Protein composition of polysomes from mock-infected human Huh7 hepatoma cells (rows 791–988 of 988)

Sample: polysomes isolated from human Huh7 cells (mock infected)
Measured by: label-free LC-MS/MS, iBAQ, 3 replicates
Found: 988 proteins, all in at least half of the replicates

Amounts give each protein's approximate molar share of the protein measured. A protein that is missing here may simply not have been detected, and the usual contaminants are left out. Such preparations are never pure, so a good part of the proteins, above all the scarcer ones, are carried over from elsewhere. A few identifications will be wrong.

gene,protein name,amount (ppm),known location
DDX46,Probable ATP-dependent RNA helicase DDX46,3.3,nucleus and cajal body
ANXA5,Annexin A5,3.3,
SLC25A24,Mitochondrial adenyl nucleotide antiporter SLC25A24,3.3,mitochondrion
ARPC1B,Actin-related protein 2/3 complex subunit 1B,3.3,cytoplasm and cytoskeleton
MAP7D1,MAP7 domain-containing protein 1,3.3,cytoplasm and cytoskeleton
PSMC3,26S proteasome regulatory subunit 6A,3.3,cytoplasm and nucleus
CIRBP,Cold-inducible RNA-binding protein,3.3,nucleus and nucleoplasm
LGALS8,Galectin-8,3.2,cytoplasmic vesicle and cytoplasm
RTRAF,"RNA transcription, translation and transport factor protein",3.1,nucleus and cytoplasm
UTP3,Something about silencing protein 10,3.1,nucleus and nucleolus
SUGP2,SURP and G-patch domain-containing protein 2,3.1,nucleus
GCN1,Stalled ribosome sensor GCN1,3.1,cytoplasm
AHR,Aryl hydrocarbon receptor,3.1,cytoplasm and nucleus
IL2RG,Cytokine receptor common subunit gamma,3.1,cell membrane and cell surface
ZNF638,Zinc finger protein 638,3.1,nucleus
PDZD7,PDZ domain-containing protein 7,3.1,cell projection and cilium
CTNNB1,Catenin beta-1,3,cytoplasm and nucleus
SF3B2,Splicing factor 3B subunit 2,3,nucleus
TCP1,T-complex protein 1 subunit alpha,3,cytoplasm and cytosol
CYB5R3/GSR,NADH-cytochrome b5 reductase 3,3,endoplasmic reticulum and mitochondrion
ZC3H18,Zinc finger CCCH domain-containing protein 18,3,nucleus
TPD52L2,Tumor protein D54,3,
TRIM56,E3 ubiquitin-protein ligase TRIM56,2.9,cytoplasm
TCIRG1,V-type proton ATPase 116 kDa subunit a 3,2.9,membrane
UMOD,Uromodulin,2.9,apical cell membrane and basolateral cell membrane
DNAJC11,DnaJ homolog subfamily C member 11,2.9,mitochondrion
WDR5,WD repeat-containing protein 5,2.9,nucleus
ALCAM,CD166 antigen,2.8,cell membrane and cell projection
CPSF2,Cleavage and polyadenylation specificity factor subunit 2,2.8,nucleus
SMARCA4,SWI/SNF-related matrix-associated actin-dependent regulator of chromatin subfamily A member 4,2.8,nucleus
ADRM1,Proteasomal ubiquitin receptor ADRM1,2.7,cytoplasm and nucleus
NAP1L4,Nucleosome assembly protein 1-like 4,2.7,nucleus and cytoplasm
POR,NADPH--cytochrome P450 reductase,2.7,endoplasmic reticulum
CBX8,Chromobox protein homolog 8,2.7,nucleus
RBBP6,E3 ubiquitin-protein ligase RBBP6,2.7,nucleus and nucleolus
LAMTOR2,Ragulator complex protein LAMTOR2,2.6,late endosome membrane and lysosome
PFN1,Profilin-1,2.6,cytoplasm and cytoskeleton
EHD4,EH domain-containing protein 4,2.6,early endosome membrane and recycling endosome membrane
FKBP4,Peptidyl-prolyl cis-trans isomerase FKBP4,2.6,cytoplasm and cytosol
LMF2,Lipase maturation factor 2,2.6,endoplasmic reticulum
NCBP1,Nuclear cap-binding protein subunit 1,2.6,nucleus and cytoplasm
CAPN1,Calpain-1 catalytic subunit,2.5,cytoplasm and cell membrane
LRRC47,Leucine-rich repeat-containing protein 47,2.5,
TRAF1,TNF receptor-associated factor 1,2.5,
CRYZ,Quinone oxidoreductase,2.5,cytoplasm
DBN1,Drebrin,2.5,cytoplasm and cell projection
GNB1L,Guanine nucleotide-binding protein subunit beta-like protein 1,2.5,cytoplasm and nucleus
ISG20L2,Interferon-stimulated 20 kDa exonuclease-like 2,2.4,nucleus and nucleolus
PIGT,GPI-anchor transamidase component PIGT,2.4,endoplasmic reticulum
SEPTIN7,Septin-7,2.4,cytoplasm and chromosome
LPGAT1,Acyl-CoA:lysophosphatidylglycerol acyltransferase 1,2.4,endoplasmic reticulum
NOP9,Nucleolar protein 9,2.4,
PRKCSH,Glucosidase 2 subunit beta,2.4,endoplasmic reticulum
DNAJB1,DnaJ homolog subfamily B member 1,2.4,cytoplasm and nucleus
ZC3H7A,Zinc finger CCCH domain-containing protein 7A,2.4,nucleus
GOPC/MRPL47,Golgi-associated PDZ and coiled-coil motif-containing protein,2.4,cytoplasm and Golgi
RBM15,RNA-binding protein 15,2.4,nucleus and nucleoplasm
UTP18,U3 small nucleolar RNA-associated protein 18 homolog,2.3,nucleus and nucleolus
SNW1,SNW domain-containing protein 1,2.3,nucleus
SYNE1,Nesprin-1,2.3,nucleus and cytoplasm
VSIR,V-type immunoglobulin domain-containing suppressor of T-cell activation,2.3,cell membrane
PWP2,Periodic tryptophan protein 2 homolog,2.2,nucleus and nucleolus
CDK12,Cyclin-dependent kinase 12,2.2,nucleus
SRPRA,Signal recognition particle receptor subunit alpha,2.2,endoplasmic reticulum
TMOD3,Tropomodulin-3,2.2,cytoplasm and cytoskeleton
DYNC1LI1,Cytoplasmic dynein 1 light intermediate chain 1,2.1,cytoplasm and chromosome
AP2M1,AP-2 complex subunit mu,2.1,cell membrane and membrane
ANXA9,Annexin A9,2.1,
DHX37,Probable ATP-dependent RNA helicase DHX37,2.1,nucleus and nucleolus
CCAR2,Cell cycle and apoptosis regulator protein 2,2.1,nucleus and cytoplasm
DDX49,Probable ATP-dependent RNA helicase DDX49,2,nucleus and nucleolus
ANOS1,Anosmin-1,2,cell membrane and secreted
SCFD1,Sec1 family domain-containing protein 1,2,cytoplasm and endoplasmic reticulum
ERP44,Endoplasmic reticulum resident protein 44,2,endoplasmic reticulum
SMPD4,Sphingomyelin phosphodiesterase 4,2,endoplasmic reticulum and Golgi
HDAC2,Histone deacetylase 2,2,nucleus and cytoplasm
GTF2I,General transcription factor II-I,1.9,cytoplasm and nucleus
AGRN/PLOD2,Agrin,1.9,secreted and extracellular space
AHCTF1,Protein ELYS,1.9,cytoplasm and nucleus
PDIA3,Protein disulfide-isomerase A3,1.9,endoplasmic reticulum and melanosome
SMARCA5,SWI/SNF-related matrix-associated actin-dependent regulator of chromatin subfamily A member 5,1.8,nucleus and chromosome
ARPC3,Actin-related protein 2/3 complex subunit 3,1.8,cytoplasm and cytoskeleton
ACADVL/COMP,"Very long-chain specific acyl-CoA dehydrogenase, mitochondrial",1.8,mitochondrion
CALD1,Caldesmon,1.8,cytoplasm and cytoskeleton
TOP2A,DNA topoisomerase 2-alpha,1.8,cytoplasm and nucleus
ASIP,Agouti-signaling protein,1.8,secreted
TWNK/IL4I1,Twinkle mtDNA helicase,1.8,mitochondrion
RIF1,Telomere-associated protein RIF1,1.8,nucleus and chromosome
NUP214,Nuclear pore complex protein Nup214,1.7,nucleus and nuclear pore complex
PDCD6IP,Programmed cell death 6-interacting protein,1.7,cytoplasm and cytosol
BMP8B/SHMT2,Bone morphogenetic protein 8B,1.7,secreted
PYCR1/DCTD,"Pyrroline-5-carboxylate reductase 1, mitochondrial",1.7,mitochondrion
MVP,Major vault protein,1.6,cytoplasm and nucleus
NUP188,Nucleoporin NUP188,1.6,nucleus and nuclear pore complex
NID1,Nidogen-1,1.6,secreted and extracellular space
NSD2,Histone-lysine N-methyltransferase NSD2,1.6,nucleus and chromosome
TMEM126A,Transmembrane protein 126A,1.6,mitochondrion
APMAP,Adipocyte plasma membrane-associated protein,1.6,membrane
SLC26A3/MDH2,Chloride anion exchanger,1.6,apical cell membrane and membrane
GLRX3,Glutaredoxin-3,1.6,cytoplasm and cytosol
ZC3H4,Zinc finger CCCH domain-containing protein 4,1.5,chromosome
PGD/RND2,"6-phosphogluconate dehydrogenase, decarboxylating",1.5,cytoplasm
PSMC1,26S proteasome regulatory subunit 4,1.5,cytoplasm and nucleus
LAMB1,Laminin subunit beta-1,1.5,secreted and extracellular space
PPP2CB,Serine/threonine-protein phosphatase 2A catalytic subunit beta isoform,1.5,cytoplasm and nucleus
LRRC40,Leucine-rich repeat-containing protein 40,1.5,
WDR12,Ribosome biogenesis protein WDR12,1.5,nucleus and nucleolus
AHNAK,Neuroblast differentiation-associated protein AHNAK,1.5,nucleus
TRIP12,E3 ubiquitin-protein ligase TRIP12,1.5,nucleus and nucleoplasm
DNASE2,Deoxyribonuclease-2-alpha,1.5,lysosome
BUB3,Mitotic checkpoint protein BUB3,1.4,nucleus and chromosome
API5,Apoptosis inhibitor 5,1.4,nucleus and cytoplasm
PRKCH,Protein kinase C eta type,1.4,cytoplasm
MTTP,Microsomal triglyceride transfer protein large subunit,1.4,endoplasmic reticulum and Golgi
MDC1,Mediator of DNA damage checkpoint protein 1,1.4,nucleus and chromosome
GAA,Lysosomal alpha-glucosidase,1.4,lysosome
EZR,Ezrin,1.4,apical cell membrane and cell projection
U2AF1/SPTBN1,Splicing factor U2AF 35 kDa subunit,1.3,nucleus
POLR1A,DNA-directed RNA polymerase I subunit RPA1,1.3,nucleus and nucleolus
PTBP2,Polypyrimidine tract-binding protein 2,1.3,nucleus
MMS19,MMS19 nucleotide excision repair protein homolog,1.3,nucleus and cytoplasm
SON,Protein SON,1.3,nucleus
RBM25,RNA-binding protein 25,1.2,nucleus and cytoplasm
HSDL2,Hydroxysteroid dehydrogenase-like protein 2,1.2,peroxisome and mitochondrion
CRNKL1,Crooked neck-like protein 1,1.2,nucleus
PLIN2,Perilipin-2,1.2,membrane and lipid droplet
GTF3C3,General transcription factor 3C polypeptide 3,1.2,nucleus
LMNB2,Lamin-B2,1.2,nucleus
PSMD2,26S proteasome non-ATPase regulatory subunit 2,1.2,
SF3A1,Splicing factor 3A subunit 1,1.2,nucleus
PNKP,Bifunctional polynucleotide phosphatase/kinase,1.1,nucleus and chromosome
MDN1,Midasin,1.1,nucleus and nucleolus
ANXA1,Annexin A1,1.1,nucleus and cytoplasm
GTF3A,Transcription factor IIIA,1.1,nucleus
AP2B1,AP-2 complex subunit beta,1,cell membrane and membrane
TEX10,Testis-expressed protein 10,1,nucleus and nucleoplasm
ATP2B1,Plasma membrane calcium-transporting ATPase 1,1,cell membrane and basolateral cell membrane
CPSF1,Cleavage and polyadenylation specificity factor subunit 1,1,nucleus and nucleoplasm
TJP2,Tight junction protein 2,1,cell junction and adherens junction
APOE,Apolipoprotein E,1,secreted and extracellular space
AKR1A1,Aldo-keto reductase family 1 member A1,1,cytoplasm and cytosol
HNRNPUL2,Heterogeneous nuclear ribonucleoprotein U-like protein 2,0.95,nucleus
STIP1,Stress-induced-phosphoprotein 1,0.91,cytoplasm and nucleus
RAD23B,UV excision repair protein RAD23 homolog B,0.9,nucleus and cytoplasm
PRC1,Protein regulator of cytokinesis 1,0.89,nucleus and cytoplasm
GIGYF2,GRB10-interacting GYF protein 2,0.88,
TPP2,Tripeptidyl-peptidase 2,0.87,cytoplasm and nucleus
SPTAN1,"Spectrin alpha chain, non-erythrocytic 1",0.86,cytoplasm and cytoskeleton
PRDX6,Peroxiredoxin-6,0.86,cytoplasm and lysosome
COL4A2,Collagen alpha-2(IV) chain,0.82,secreted and extracellular space
ADAM9,Disintegrin and metalloproteinase domain-containing protein 9,0.8,cell membrane and secreted
HBQ1/ACAA1,Hemoglobin subunit theta-1,0.76,
PFAS,Phosphoribosylformylglycinamidine synthase,0.75,cytoplasm
LIFR,Leukemia inhibitory factor receptor,0.75,cell membrane and secreted
FNDC3B,Fibronectin type III domain-containing protein 3B,0.74,membrane
BOP1,Ribosome biogenesis protein BOP1,0.74,nucleus and nucleolus
EGFR,Epidermal growth factor receptor,0.73,cell membrane and endoplasmic reticulum
NOC4L,Nucleolar complex protein 4 homolog,0.7,nucleus and nucleolus
HCFC1,Host cell factor 1,0.69,cytoplasm and nucleus
UGP2,UTP--glucose-1-phosphate uridylyltransferase,0.69,cytoplasm
ZW10,Centromere/kinetochore protein zw10 homolog,0.67,cytoplasm and endoplasmic reticulum
UBR5,E3 ubiquitin-protein ligase UBR5,0.67,nucleus and cytoplasm
TNPO3,Transportin-3,0.67,nucleus and cytoplasm
MSH6,DNA mismatch repair protein Msh6,0.67,nucleus and chromosome
TOM1,Target of Myb1 membrane trafficking protein,0.63,cytoplasm and endosome membrane
CHD4,Chromodomain-helicase-DNA-binding protein 4,0.63,nucleus and cytoplasm
FLNB,Filamin-B,0.61,cytoplasm and cell cortex
ZC3H14,Zinc finger CCCH domain-containing protein 14,0.6,nucleus and cytoplasm
BUB1B,Mitotic checkpoint serine/threonine-protein kinase BUB1 beta,0.59,cytoplasm and nucleus
PDS5A,Sister chromatid cohesion protein PDS5 homolog A,0.56,nucleus
LAMA5,Laminin subunit alpha-5,0.56,secreted and extracellular space
ACOX1,Peroxisomal acyl-coenzyme A oxidase 1,0.54,peroxisome
MAP3K20,Mitogen-activated protein kinase kinase kinase 20,0.54,cytoplasm and nucleus
CTPS1,CTP synthase 1,0.51,cytoplasm and cytosol
RANBP2,E3 SUMO-protein ligase RanBP2,0.51,nucleus and nuclear pore complex
GPC4,Glypican-4,0.5,cell membrane and secreted
CPD,Carboxypeptidase D,0.49,cell membrane
TLN1,Talin-1,0.48,cell projection and ruffle membrane
ETV4/GPD2,ETS translocation variant 4,0.47,nucleus
UMPS/PDHB,Uridine 5'-monophosphate synthase,0.45,
PDCD1/PDK1,Programmed cell death protein 1,0.4,cell membrane
HUWE1,E3 ubiquitin-protein ligase HUWE1,0.38,cytoplasm and nucleus
KIAA2013,Uncharacterized protein KIAA2013,0.36,membrane
DNAJC10,DnaJ homolog subfamily C member 10,0.35,endoplasmic reticulum
EPS8/TRAP1,Epidermal growth factor receptor kinase substrate 8,0.3,cytoplasm and cell cortex
KMT2A,Histone-lysine N-methyltransferase 2A,0.3,nucleus
CA9,Carbonic anhydrase 9,0.29,nucleus and nucleolus
SEL1L,Protein sel-1 homolog 1,0.29,endoplasmic reticulum
XPO5,Exportin-5,0.28,nucleus and cytoplasm
ACTN4,Alpha-actinin-4,0.28,nucleus and cytoplasm
TTN,Titin,0.26,cytoplasm and nucleus
DICER1,Endoribonuclease Dicer,0.23,cytoplasm and perinuclear region
UBR4,E3 ubiquitin-protein ligase UBR4,0.22,cytoplasm and cytoskeleton
LRRC8D,Volume-regulated anion channel subunit LRRC8D,0.2,cell membrane and endoplasmic reticulum
POLR1B,DNA-directed RNA polymerase I subunit RPA2,0.19,nucleus and nucleolus
GTF3C1,General transcription factor 3C polypeptide 1,0.13,nucleus
POLR2A,DNA-directed RNA polymerase II subunit RPB1,0.12,nucleus and cytoplasm
HERC2,E3 ubiquitin-protein ligase HERC2,0.11,cytoplasm and cytoskeleton